== PAL2, Phenylalanine ammonia-lyase 2, Arabidopsis thaliana ==

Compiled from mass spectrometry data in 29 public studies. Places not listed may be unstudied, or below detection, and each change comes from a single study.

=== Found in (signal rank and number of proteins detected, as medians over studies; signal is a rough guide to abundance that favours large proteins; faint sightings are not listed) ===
- root: no. 920 of 6600 (5 studies, 390 to 4000)
- seedling: no. 1700 of 5000 (11 studies, middle half 1300 to 2300)
- rosette: no. 1700 of 4000 (2 studies, 880 to 2600)
- embryo: no. 1300 of 1900 (1 study)
- leaf epidermis: no. 1800 of 3700 (1 study)
- leaf epidermis (Arabidopsis thaliana with Fusarium graminearum): no. 1800 of 3600 (1 study)
- shoot: no. 2400 of 5200 (2 studies, 1800 to 3000)
- whole plant: no. 2300 of 4900 (3 studies, 2200 to 5500)
- leaf: no. 1600 of 2400 (2 studies, 1000 to 2200)

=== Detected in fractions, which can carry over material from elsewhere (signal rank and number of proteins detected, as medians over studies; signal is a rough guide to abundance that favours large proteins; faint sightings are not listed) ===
- hypocotyl, cytosol: no. 600 of 2900 (1 study)

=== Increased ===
- rosette leaves of Arabidopsis thaliana Col-0 plants | combined high light and chilling stress (72 h) vs control conditions, in Col-0 | 4.2× (n=3)
- rosette leaves of Arabidopsis thaliana accession Landsberg erecta plants grown under long days, non-aqueous fractionation gradients summed | high light plus heat vs normal conditions, both sampled at 18:00 | quantified only in Ler 18:00 high light (n=3)
- leaves of five-week-old Arabidopsis thaliana plants | 24 h high light vs control light, wild type | 1.8× (n=3)
- leaves of five-week-old Arabidopsis thaliana plants | 24 h high light vs control light, UPP amiRNA knockdown | 2.8× (n=3)
- roots of Arabidopsis thaliana Col-0 seedlings | 300 mM mannitol vs control, 24 h | 1.8× (n=4)
- roots of 14-day-old Arabidopsis thaliana seedlings grown on MS Gelzan plates | proUBQ10::sfGFP-MfnG (OMY-producing) vs wild type | 2.2× (n=3)
- whole seedlings of Arabidopsis thaliana Col-0 grown 3 days in the dark | 48 h white light vs 0 h (etiolated) | 1.7× (n=3)
- whole seedlings of Arabidopsis thaliana Col-0 grown 3 days in the dark | 72 h white light vs 0 h (etiolated) | 1.8× (n=3)
- whole seedlings of Arabidopsis thaliana Col-0 grown 3 days in the dark | 96 h white light vs 0 h (etiolated) | 1.8× (n=3)
- seedlings of Arabidopsis thaliana Col-0 | 150 mM NaCl for 2 days vs untreated, in Col-0 | 1.8× (n=3)
- seedlings of Arabidopsis thaliana bes1-D mutant | 150 mM NaCl for 2 days vs untreated, in bes1-D | 3.5× (n=3)
- Arabidopsis thaliana Col-0 plants | nitrogen starvation vs control with nitrogen | 5.6× (n=4)
- Arabidopsis thaliana plants | nitrogen starvation vs control with nitrogen, in atg5 knockout | 8.9× (n=4)
- Arabidopsis thaliana plants | nitrogen starvation vs control with nitrogen, in atg7 knockout | 5.2× (n=4)
- Arabidopsis thaliana plants | nitrogen starvation vs control with nitrogen, in atg8 nine-gene mutant | 5.5× (n=4)

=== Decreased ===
- leaves of 28-day-old Arabidopsis thaliana plants | pNHP2 line vs wild type | 2× (n=3)
- roots of 11-day-old Arabidopsis thaliana seedlings | 10 mM KNO3 vs 1 mM KNO3, in Col-0 wild type | 2.5× (n=4)
- roots of 11-day-old Arabidopsis thaliana seedlings | 10 mM KNO3 vs 1 mM KNO3, in nlp7 mutant | 2.1× (n=4)
- roots of 11-day-old Arabidopsis thaliana seedlings | 10 mM KNO3 vs 1 mM KNO3, in anac mutant | 2× (n=3)
- Arabidopsis thaliana Col-0 plants | carbon starvation vs control with carbon | 3.8× (n=4)
- Arabidopsis thaliana plants | carbon starvation vs control with carbon, in atg5 knockout | 3.7× (n=4)
- Arabidopsis thaliana plants | carbon starvation vs control with carbon, in atg7 knockout | 4.6× (n=4)
- Arabidopsis thaliana plants | carbon starvation vs control with carbon, in atg8 nine-gene mutant | 7.8× (n=4)

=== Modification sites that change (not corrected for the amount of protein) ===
- K124 ubiquitination (K-ε-GG) (P45724): 10-day-old Arabidopsis thaliana seedlings | dexamethasone (10 µM, 6 h, VND7 induction) vs mock, in VND7-VP16-GR line | 2.3× lower (n=4)
- K22 ubiquitination (K-ε-GG) (P45724): 10-day-old Arabidopsis thaliana seedlings | dexamethasone (10 µM, 6 h, VND7 induction) vs mock, in VND7-VP16-GR line | 2.5× lower (n=4)
- K236 ubiquitination (K-ε-GG) (P45724): 10-day-old Arabidopsis thaliana seedlings | dexamethasone (10 µM, 6 h, VND7 induction) vs mock, in VND7-VP16-GR line | 2.4× lower (n=4)
- K337 ubiquitination (K-ε-GG) (P45724): 10-day-old Arabidopsis thaliana seedlings | dexamethasone (10 µM, 6 h, VND7 induction) vs mock, in VND7-VP16-GR line | quantified only in VND7 mock (n=4)